**Metabolites in mouse bone marrow-derived macrophages from Ripk3 wild-type littermates, PBS-treated**

Macrophages were derived with M-CSF from the bone marrow of wild-type littermates of Ripk3 knockout mice and kept in PBS for 24 hours. RIPK3 is the kinase that phosphorylates MLKL to trigger necroptosis. Methanol extracts were derivatized and profiled by GC-MS for amino acids, glycolytic and TCA-cycle acids, and cholesterol.

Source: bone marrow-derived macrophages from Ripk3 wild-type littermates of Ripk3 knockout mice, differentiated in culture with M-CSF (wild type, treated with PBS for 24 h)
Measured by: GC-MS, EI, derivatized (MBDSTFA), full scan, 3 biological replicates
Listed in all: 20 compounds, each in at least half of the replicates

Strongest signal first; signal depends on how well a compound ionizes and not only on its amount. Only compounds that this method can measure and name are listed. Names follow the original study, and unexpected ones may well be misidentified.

Cholesterol; Glutamic acid; Aspartic acid; Glycine; Lactic acid; Alanine; Tyrosine; Proline; Leucine; Isoleucine; Citric acid; Malic acid.
Pyruvic acid; Fumaric acid; Valine; Succinic acid; Lysine; 2-Oxoglutaric acid; Methionine; Glutamine.

Cholesterol and glutamate give the strongest signals, with aspartate, glycine, lactate and alanine next. Because detector response differs between derivatized compounds, peak areas rank signals rather than true amounts.